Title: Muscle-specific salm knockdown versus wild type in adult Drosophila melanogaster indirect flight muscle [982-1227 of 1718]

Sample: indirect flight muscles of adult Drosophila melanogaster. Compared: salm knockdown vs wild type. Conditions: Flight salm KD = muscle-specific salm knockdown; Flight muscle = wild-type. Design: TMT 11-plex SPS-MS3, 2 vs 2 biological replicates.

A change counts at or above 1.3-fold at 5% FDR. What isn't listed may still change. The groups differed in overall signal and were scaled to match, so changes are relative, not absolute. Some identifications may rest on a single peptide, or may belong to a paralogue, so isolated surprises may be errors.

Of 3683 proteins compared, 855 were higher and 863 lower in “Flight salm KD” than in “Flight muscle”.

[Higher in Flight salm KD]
Pyruvate dehydrogenase kinase, isoform D (Pdk) [A0A0B4KFG2]: 2.1×, q=0.01
Fat-spondin (fat-spondin) [Q7KN04]: 2.1×, q=0.005
Actin-related protein 2/3 complex subunit (Arpc1) [O97182]: 2.1×, q=0.006
Fondue, isoform B (fon) [Q9VIX7]: 2.1×, q=0.008
LD41958p (Wdfy2) [Q9VKW1]: 2.1×, q=0.01
Complexin, isoform U (cpx) [E1JJ33]: 2.1×, q=0.05
ER membrane protein complex subunit 2 (EMC2A) [Q8SXY3]: 2.1×, q=0.008
vesicle-fusing ATPase (Vps4) [Q9Y162]: 2.1×, q=0.007
Glucosidase II subunit alpha (GCS2alpha) [Q7KMM4]: 2.1×, q=0.005
MIP04834p (Dmel\CG15525) [Q9VAC7]: 2.1×, q=0.03
Eukaryotic translation initiation factor 3 subunit G (CG10881-RA) [F3YDD7]: 2.1×, q=0.006
GH19262p (SP55) [Q9VFM0]: 2.1×, q=0.008
Uncoordinated 115a, isoform G (Unc-115a) [A0A0B4LGY1]: 2×, q=0.005
Uncharacterized protein, isoform D (anon-EST:fe2C9) [A0A0B4LGI9]: 2×, q=0.005
RE74917p (tobi) [Q9VBR6]: 2×, q=0.04
RE18811p (Dmel\CG12177) [Q9VYA1]: 2×, q=0.01
Regucalcin homologue (regucalcin) [Q9VYR1]: 2×, q=0.01
Rho GTPase activating protein at 102A, isoform D (RhoGAP102A) [H9XVN1]: 2×, q=0.01
GEO11412p1 (Dmel\CG15201) [Q9VZ24]: 2×, q=0.01
mannose-1-phosphate guanylyltransferase (Dmel\CG1129) [E2QCZ9]: 2×, q=0.04
LP22840p (CG5822) [Q7KTP7]: 2×, q=0.006
Tubulin beta chain (betaTub56D) [A1ZBL0]: 2×, q=0.006
Glucosamine-6-phosphate isomerase (Oscillin) [M9ND31]: 2×, q=0.01
RE50471p (CG8209) [Q8SYN6]: 2×, q=0.02
Alpha-galactosidase (CT24026) [Q7K127]: 2×, q=0.01
Ionotropic receptor 7a (Ir7a) [Q9W3P8]: 2×, q=0.01
Helicase at 25E, isoform D (Hel25E) [M9PC90]: 2×, q=0.005
FI20107p1 (CG3760-RA) [H9XQA9]: 2×, q=0.005
Deoxyribonuclease II (DNaseII) [Q9VED8]: 2×, q=0.02
40S ribosomal protein S21 (RpS21) [M9PEA6]: 2×, q=0.01
Syncrip, isoform J (Syp) [A0A0B4KHT5]: 2×, q=0.006
Uncharacterized protein, isoform F (NEST:bs17f06) [E1JIC6]: 2×, q=0.02
Nedd4, isoform H (Nedd4) [B7Z068]: 2×, q=0.01
Chondrocyte-derived ezrin-like domain containing protein, isoform G (Cdep) [A8JQT5]: 2×, q=0.02
Ciz1 zinc finger protein, isoform A (Ciz1) [Q9VT61]: 2×, q=0.007
AT18582p (Q4QPP7): 2×, q=0.006
Sh3beta, isoform D (Sh3beta) [M9MSK4]: 2×, q=0.02
Heat shock protein cognate 4, isoform G (Hsc70-4) [C7LA75]: 2×, q=0.005
RE70333p (cg1316) [Q9VZE4]: 2×, q=0.01
Uncharacterized protein Akt1 (Akt1) [H1ZY64]: 2×, q=0.02
LD37574p (yps) [Q95RE4]: 2×, q=0.01
Cation-transporting ATPase (BcDNA.GH06032) [Q9Y139]: 2×, q=0.03
26S proteasome regulatory complex subunit p48A (Rpt3) [Q9V405]: 2×, q=0.007
Interferon-related developmental regulator 1 (Ifrd1) [Q9VQI5]: 2×, q=0.02
Ejaculatory bulb protein III, isoform B (EbpIII) [D5A7M1]: 2×, q=0.02
RE32936p (Smyd4-2) [Q9VTX2]: 2×, q=0.02
Serine/arginine repetitive matrix protein 1 (Srrm1) [Q9VU43]: 2×, q=0.02
Glyoxylate reductase/hydroxypyruvate reductase (CG9332) [X2J9A5]: 2×, q=0.02
Hepatocyte growth factor-regulated tyrosine kinase substrate (Hrs-RB) [B7FNJ7]: 2×, q=0.008
FI21003p1 (La-RB) [M9ZVK8]: 2×, q=0.01
S-adenosylmethionine synthase (Sam-S) [A4UZW2]: 2×, q=0.007
Misexpression suppressor of ras 6 (MESR6) [Q9GU52]: 2×, q=0.02
Beta-Mannosidase, isoform A (beta-Man) [Q9VMY5]: 2×, q=0.03
Carboxylic ester hydrolase (A0A0U3SHB6): 2×, q=0.02
RE24635p (CT22515) [Q9VKS1]: 2×, q=0.04
Mushroom-body expressed, isoform I (mub) [M9NDY6]: 2×, q=0.006
Nicotinic acetylcholine receptor alpha6, isoform C (nAChRalpha6) [Q8IPE2]: 2×, q=0.03
Deoxyribonuclease TATDN1 (CG3308) [Q95TA7]: 1.9×, q=0.01
FI02875p (B5RIJ9): 1.9×, q=0.01
26S proteasome regulatory complex subunit p30 (Rpn12) [Q9V436]: 1.9×, q=0.006
Barentsz, isoform A (btz) [Q9VB04]: 1.9×, q=0.01
Proteasome subunit alpha type (Dmel\CG30382) [E1JGZ9]: 1.9×, q=0.007
Second mitotic wave missing, isoform C (swm) [M9PDF2]: 1.9×, q=0.02
Protein disulfide-isomerase (Pdi) [X2JGP4]: 1.9×, q=0.008
Transforming acidic coiled-coil protein, isoform K (tacc) [A0A0B4JD97]: 1.9×, q=0.01
Neprilysin-like 18 (Nepl18) [Q9VAS2]: 1.9×, q=0.04
Inositol phosphatase interacting protein, isoform A (Dmel\CG12393) [Q9VMI6]: 1.9×, q=0.03
26S proteasome regulatory complex subunit p39A (Rpn9) [Q7KMP8]: 1.9×, q=0.007
EG:100G10.3 protein (eIF2Bbeta) [O76863]: 1.9×, q=0.01
LD02989p (mira) [Q8IN63]: 1.9×, q=0.008
SD11922p (Spn55B) [Q7JV69]: 1.9×, q=0.02
Ectoderm-expressed 4, isoform D (Ect4) [A8JNN1]: 1.9×, q=0.01
Actin-interacting protein 1 (CG10724-RB) [C8VV50]: 1.9×, q=0.008
Uncharacterized protein (Dmel\CG3984) [Q9VFD0]: 1.9×, q=0.01
Low molecular weight phosphotyrosine protein phosphatase (primo-1-RB) [D2NUJ1]: 1.9×, q=0.03
SD20537p (spz) [Q8IG88]: 1.9×, q=0.03
40S ribosomal protein S27 (RpS27) [Q9VBU9]: 1.9×, q=0.01
Squid, isoform E (sqd) [A0A0B4K6U6]: 1.9×, q=0.01
RH35990p (lost) [Q8IGE9]: 1.9×, q=0.02
IP21677p (CG14696-RA) [B3DN33]: 1.9×, q=0.02
CG1633 (CG1633) [F6J6B9]: 1.9×, q=0.04
SD02996p (CG12432) [Q9VX48]: 1.9×, q=0.03
Kinesin light chain, isoform B (Klc) [M9PF24]: 1.9×, q=0.007
Ced-6, isoform F (ced-6) [A0A0B4K730]: 1.9×, q=0.02
MIP06286p (C1C535): 1.9×, q=0.05
Nucleosome assembly protein NAP-1 (Nap1) [Q24150]: 1.9×, q=0.01
Ankyrin, isoform B (Ank) [Q0KIE7]: 1.9×, q=0.03
CG9617-PA (CG9617) [C0MKD5]: 1.9×, q=0.02
RE68558p (CT7856) [Q9V4B8]: 1.9×, q=0.03
GEO09033p1 (BcDNA:LP01642) [Q9VYV6]: 1.9×, q=0.009
Protein HGH1 homolog (Dmel\CG6073) [A0A0B4K7K6]: 1.9×, q=0.01
Carnosine dipeptidase 2, isoform A (Cndp2) [Q8MT58]: 1.9×, q=0.01
Transgelin (Chd64) [Q9VZI1]: 1.9×, q=0.006
RE21773p (Cp1-RC) [C6SV44]: 1.9×, q=0.007
Small ribosomal subunit protein uS14 (RpS29) [A0A0C4DHE8]: 1.9×, q=0.02
Fatty acyl-CoA reductase (Dmel\CG5065) [E1JH83]: 1.9×, q=0.03
Uncharacterized protein, isoform B (SelT) [M9PCL4]: 1.9×, q=0.04
Pseudouridylate synthase RPUSD2 (RluA-1) [Q86P70]: 1.9×, q=0.01
AT10315p (CG4213) [Q8MSP0]: 1.9×, q=0.02
RNA-binding protein 8A (tsu-RA) [F2FB57]: 1.9×, q=0.01
BM-40 (SPARC) [O97365]: 1.9×, q=0.008
Regulatory particle non-ATPase 6, isoform C (Rpn6) [A0A0B4K7Z5]: 1.9×, q=0.007
Aminopeptidase (Dmel\CG11951) [Q9VAM2]: 1.9×, q=0.02
Aluminum tubes, isoform A (alt) [Q9VEH0]: 1.9×, q=0.03
Histone deacetylase (HDAC4) [Q8I9J6]: 1.9×, q=0.02
GM14292p (Dmel\CG11444) [Q9W4J4]: 1.9×, q=0.01
Uncharacterized protein, isoform B (Dmel\CG7408) [Q9VVM1]: 1.9×, q=0.03
RE58324p (anon-WO02059370.23) [Q9VR30]: 1.9×, q=0.009
Kinesin-like protein (Q6NNT8): 1.9×, q=0.01
GH22734p (CG7701) [Q8T0M2]: 1.9×, q=0.03
Translocation protein SEC62 (Trp1) [Q9VL50]: 1.9×, q=0.04
SD13446p (Sat) [Q8I0M2]: 1.9×, q=0.02
Prefoldin subunit 4 (Pfdn4) [Q8MRY9]: 1.8×, q=0.01
Ubiquitin-fold modifier 1 (Ufm1) [A0A0B4LFP4]: 1.8×, q=0.01
AT28212p (Rpt3R) [Q8MZ73]: 1.8×, q=0.009
Cabeza, isoform D (caz) [M9PH94]: 1.8×, q=0.01
MIP05602p (Spn31A) [Q9VL44]: 1.8×, q=0.009
Translation initiation factor eIF2B subunit delta (eIF2B-delta) [Q494L6]: 1.8×, q=0.009
Uncharacterized protein, isoform B (CG31790) [M9NDT0]: 1.8×, q=0.02
Rho GDP-dissociation inhibitor 3 (RhoGDI) [Q9VW59]: 1.8×, q=0.01
GH16429p (RagC-D) [Q7K519]: 1.8×, q=0.02
Dodeca-satellite-binding protein 1, isoform A (Dp1) [Q7KN75]: 1.8×, q=0.03
Zinc finger protein 706 (Dmel\CG15715) [Q9VUU8]: 1.8×, q=0.01

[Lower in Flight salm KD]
RH04334p (Vajk2) [Q8SZM2]: 2.2×, q=0.03
Decaprenyl diphosphate synthase subunit 2, isoform A (Pdss2) [Q9VP87]: 2.2×, q=0.008
Fatty acid (Long chain) transport protein, isoform A (Fatp1) [Q9VKU1]: 2.2×, q=0.005
RBR-type E3 ubiquitin transferase (ari-1) [A4V4Q7]: 2.2×, q=0.007
valine--tRNA ligase (ValRS-m) [Q9VSR7]: 2.2×, q=0.008
Electron transfer flavoprotein-ubiquinone oxidoreductase, isoform A (Etf-QO) [Q7JWF1]: 2.1×, q=0.004
Cytochrome b-c1 complex subunit 6 (UQCR-11) [A8Y535]: 2.1×, q=0.02
C12.2, isoform A (c12.2) [Q9W347]: 2.1×, q=0.005
HL01515p (Dmel\CG5973) [Q9VM11]: 2.1×, q=0.02
FI02880p (CG3683-RA) [B3DML8]: 2.1×, q=0.01
Ionotropic receptor 60e (Ir60e) [Q9W155]: 2.1×, q=0.007
ATP synthase-coupling factor 6, mitochondrial (ATPsynCF6) [D1Z3A2]: 2.1×, q=0.05
ATP synthase subunit beta (ATPsynbeta) [X2JH42]: 2.1×, q=0.01
RH48101p (Dmel\CG17121) [Q9VCR9]: 2.1×, q=0.02
RE32163p (Snx1) [Q8MS29]: 2.1×, q=0.02
LD24646p (pch2) [Q8SX76]: 2.1×, q=0.02
Daedalus, isoform A (daed) [Q95TS8]: 2.1×, q=0.03
Sorbitol dehydrogenase (Sord2) [O96299]: 2.1×, q=0.006
CG8844 protein (ND-PDSW) [Q9VQR2]: 2.1×, q=0.01
Acyltransferase (Dmel\CG1941) [Q7JYK2]: 2.1×, q=0.02
Succinate dehydrogenase [ubiquinone] iron-sulfur subunit, mitochondrial (SdhBL) [Q8SXL9]: 2.1×, q=0.01
Lethal (2) 01289, isoform F (l(2)01289) [E1JGY6]: 2.1×, q=0.04
CG3476 protein (CG3476) [A0APZ9]: 2.1×, q=0.005
Polyprotein (polyprotein) [O76925]: 2.1×, q=0.008
NADH dehydrogenase (Ubiquinone) 24 kDa subunit, isoform A (ND-24) [Q9VX36]: 2.1×, q=0.009
Protein sym1 (Dmel\CG14778) [Q9W587]: 2.1×, q=0.04
Nuclear cap-binding protein subunit 2 (A0A1B2AJS4): 2.1×, q=0.03
Troponin I (wupA) [E4NKJ3]: 2.1×, q=0.005
Glyoxalase 1 (Glo1) [A1Z6X6]: 2.1×, q=0.01
CG12105 (CG12105) [Q2XXT0]: 2.1×, q=0.006
Nipsnap, isoform F (Nipsnap) [M9PJP0]: 2.1×, q=0.007
Heme oxygenase (Ho) [Q9VGJ9]: 2.1×, q=0.01
GEO08105p1 (Dmel\CG30197) [Q8MKJ5]: 2.1×, q=0.005
RIM-binding protein, isoform M (Rbp) [A0A126GUV2]: 2.1×, q=0.02
Ccp84Aa (Ccp84Aa) [Q9V3L8]: 2.1×, q=0.008
HDC04600 (HDC04600) [Q6IGX6]: 2.1×, q=0.03
RE63964p (Cyp4s3) [Q8SYF6]: 2.1×, q=0.01
Chloride channel protein (ClC-b) [Q7JZ25]: 2.1×, q=0.02
Spire, isoform I (spir) [X2J709]: 2.1×, q=0.01
Adenosine deaminase-related growth factor B (Adgf-B) [Q9VVK4]: 2.1×, q=0.01
Uncharacterized protein, isoform B (Dmel\CG2157) [X2JEE5]: 2.1×, q=0.01
Barricade, isoform A (barc) [Q7K204]: 2.1×, q=0.02
Pyruvate carboxylase (PCB) [Q0E9E2]: 2.1×, q=0.005
Lipophorin receptor 1, isoform K (LpR1) [A8JRD0]: 2.1×, q=0.02
IP13216p (tank) [Q9VR33]: 2.1×, q=0.02
Phosphodiesterase (Pde1c) [B7YZV3]: 2.1×, q=0.01
Mitochondrial-processing peptidase subunit alpha (Mppa) [Q7K3W2]: 2.1×, q=0.005
Endonuclease G (EndoG) [Q7JXB9]: 2.1×, q=0.007
Msr-110, isoform C (Msr-110) [Q8IQ63]: 2.1×, q=0.009
RNA polymerase II elongation factor, isoform B (TfIIS) [M9PFV9]: 2.1×, q=0.01
N-acetylglucosamine-6-phosphate deacetylase (Dmel\CG17065) [E1JJR9]: 2.1×, q=0.02
Arp2/3 complex 34 kDa subunit (Arpc2) [X2JAI2]: 2×, q=0.005
Phosphoglycerate mutase (Pglym78) [A5XD83]: 2×, q=0.02
ATP synthase subunit beta (ATPsyn-beta-RA) [D3DMY7]: 2×, q=0.01
GEO08987p1 (Dmel\CG5323) [Q7JVK8]: 2×, q=0.005
ADP-ribosylation factor GTPase activating protein 1, isoform B (ArfGAP1) [M9PFF1]: 2×, q=0.01
Eph receptor tyrosine kinase, isoform C (Eph) [Q9V4E5]: 2×, q=0.02
Lysosomal-trafficking regulator (mv) [Q9W060]: 2×, q=0.006
Uncharacterized protein, isoform C (CG9146) [M9PGQ5]: 2×, q=0.006
COX assembly mitochondrial protein (CG9288) [B7Z0J4]: 2×, q=0.006
CG2124 (Dmel\CG2124) [Q9W2T3]: 2×, q=0.01
Mitochondrial import inner membrane translocase subunit (Tim9a) [X2JEU5]: 2×, q=0.008
Amino acid transporter (Eaat1) [Q5BIC0]: 2×, q=0.02
Hexosaminidase D (Dmel\CG7985) [Q9VEB8]: 2×, q=0.02
Elongation factor Tu, mitochondrial (mEFTu2) [Q7K3V6]: 2×, q=0.005
UDP-glycosyltransferase (Ugt35A1) [Q9XYN4]: 2×, q=0.02
Quemao, isoform A (qm) [Q9VS54]: 2×, q=0.02
Sugar phosphate phosphatase (Dmel\CG11474) [Q9W299]: 2×, q=0.006
AP-2 complex subunit alpha (alpha-Adaptin-RB) [E8NH12]: 2×, q=0.02
Small ribosomal subunit protein uS4 (RpS9) [C6SUW3]: 2×, q=0.02
Uncharacterized protein, isoform B (sdr2) [A0A0B4LGL5]: 2×, q=0.01
EG:BACN32G11.3 protein (Lrpprc2) [Q9W592]: 2×, q=0.02
polyribonucleotide nucleotidyltransferase (PNPase) [Q95RX7]: 2×, q=0.006
Sestrin, isoform D (Sesn) [A0A0B4LGG4]: 2×, q=0.02
GEO10187p1 (Dmel\CG14483) [Q4QPR8]: 2×, q=0.006
Apoptosis inducing factor, isoform C (AIF) [M9PBQ4]: 2×, q=0.006
Ecdysone-inducible gene E1 (ImpE1) [Q9VSJ0]: 2×, q=0.01
Midasin (Dmel\CG13185) [A8DYB0]: 2×, q=0.01
LYR motif-containing protein 2 (CG13191) [Q6IGM9]: 2×, q=0.01
Mitochondrial ribosomal protein S9 (mRpS9) [Q8SXF0]: 2×, q=0.02
LP03951p (DnaJ-60) [Q8SZR5]: 2×, q=0.02
Arylalkylamine N-acetyltransferase-like 2 (AANATL2) [Q9VMG0]: 2×, q=0.02
Uncharacterized protein, isoform B (Dmel\CG10801) [M9PIY5]: 2×, q=0.02
NADH dehydrogenase [ubiquinone] iron-sulfur protein 4, mitochondrial (ND-18) [Q9VWI0]: 2×, q=0.01
Uncharacterized protein, isoform A (anon-WO0172774.89) [Q9VTY2]: 2×, q=0.03
Cuticular protein 92F (Cpr92F) [Q9VDJ8]: 2×, q=0.02
Mitochondrial ribosomal protein S7, isoform B (mRpS7) [M9PCL5]: 2×, q=0.02
Uncharacterized protein, isoform E (CG32550) [B7Z103]: 2×, q=0.02
Uncharacterized protein, isoform C (EP(3)3247) [M9MRT2]: 2×, q=0.03
IP04416p (CG15007) [Q4V4U0]: 2×, q=0.02
Prolyl-tRNA synthetase, mitochondrial, isoform B (ProRS-m) [M9PBJ9]: 2×, q=0.008
Complex I intermediate-associated protein 30, mitochondrial (NdufAF1) [Q9VAI1]: 2×, q=0.008
C-type lectin 27kD, isoform A (Clect27) [Q8SZK9]: 2×, q=0.01
SD07787p (Mipep) [Q8T8Q1]: 2×, q=0.007
Kismet, isoform F (kis) [M9NEL3]: 2×, q=0.02
GH20492p (Obsc) [Q7K4Z6]: 1.9×, q=0.02
Protein strawberry notch homolog 1 (Dmel\CG3491) [Q9V453]: 1.9×, q=0.02
sn-1-specific diacylglycerol lipase ABHD11 (CG2059) [Q0E5L8]: 1.9×, q=0.02
1-acylglycerol-3-phosphate O-acyltransferase ABHD5 (puml) [Q7JQU9]: 1.9×, q=0.02
Uncharacterized protein, isoform E (CG12815) [A0A0B4KFK4]: 1.9×, q=0.02
Bobby sox (bbx) [O61348]: 1.9×, q=0.02
SUZ RNA-binding domain-containing (ade3) [Q8T9H8]: 1.9×, q=0.01
Uncharacterized protein, isoform L (Dmel\CG11905) [M9NFI4]: 1.9×, q=0.01
Cytochrome c distal, isoform B (Cyt-c-d) [M9PD22]: 1.9×, q=0.04
GH15472p (Slc25A46a) [Q9VXK8]: 1.9×, q=0.01
FI03324p (Dmel\CG4752) [Q9W247]: 1.9×, q=0.007
Chitin deacetylase-like 5, isoform J (Cda5) [A8DYS5]: 1.9×, q=0.01
Medium-chain acyl-CoA ligase ACSF2, mitochondrial (Acsf2) [Q9VMR6]: 1.9×, q=0.006
RT02589p (Cont-RA) [C4IXZ0]: 1.9×, q=0.006
Chitinase 10, isoform B (Cht10) [M9PGH3]: 1.9×, q=0.01
RNA helicase (mahe) [Q9W3M7]: 1.9×, q=0.007
Rrp4, isoform A (Rrp4) [Q9W1M9]: 1.9×, q=0.05
IP10737p (BcDNA:GH10614) [Q4V403]: 1.9×, q=0.006
GEO07170p1 (A0A1B2AKT8): 1.9×, q=0.02
GH15728p (Dmel\CG13917) [Q9W0D3]: 1.9×, q=0.02
SD04586p (HemK1) [Q95R65]: 1.9×, q=0.008
GEO09347p1 (A0A1B2AKF1): 1.9×, q=0.006
UDP-galactose 4'-epimerase, isoform B (Gale) [M9ND19]: 1.9×, q=0.01
UDP-glucuronosyltransferase (Ugt35B1) [Q9VGT0]: 1.9×, q=0.02
GH20226p (ORE-8) [Q7K3Q2]: 1.9×, q=0.03
Cuticle protein 16.5 (Dmel\CG13047) [Q9VV18]: 1.9×, q=0.04
Trypsin 29F, isoform C (Try29F) [Q9VLF5]: 1.9×, q=0.02
Uncharacterized protein, isoform D (CG17756) [Q86B93]: 1.9×, q=0.02